Effect of the LPLAT11 inhibitor Sevenin-1 on PI and PI(4,5)P2 species in cultured embryonic mouse brain hemispheres

Embryonic day 12.5 mouse brain hemispheres were cultured for 24 hours with 10 µM Sevenin-1 or with DMSO vehicle. Sevenin-1 inhibits LPLAT11 (MBOAT7), the enzyme that remodels phosphatidylinositol (PI) by adding arachidonic acid. Loss of this enzyme causes microcephaly in humans and mice. PI and PI(4,5)P2 molecular species were measured by supercritical fluid chromatography with targeted tandem mass spectrometry.

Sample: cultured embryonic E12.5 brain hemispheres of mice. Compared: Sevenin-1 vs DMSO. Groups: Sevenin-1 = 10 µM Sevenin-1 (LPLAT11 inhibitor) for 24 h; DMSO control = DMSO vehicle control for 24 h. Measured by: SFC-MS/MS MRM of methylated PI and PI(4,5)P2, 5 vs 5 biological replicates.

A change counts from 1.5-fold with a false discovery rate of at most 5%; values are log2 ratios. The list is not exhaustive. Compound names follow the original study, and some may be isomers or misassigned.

Of 33 compounds tested, none was higher and 2 lower in “Sevenin-1” than in “DMSO control”.

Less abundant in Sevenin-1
Metabolite	Log2 fold change	Replicates agreeing
PIP2 36:3	-0.7	5/5
PIP2 40:3	-0.6	5/5

Two PI(4,5)P2 species, 36:3 and 40:3, fell significantly, by about 1.6-fold and 1.5-fold respectively. Species are summed acyl compositions, so whether the trienoic chains are Mead acid (20:3) or other fatty acids cannot be told from these data.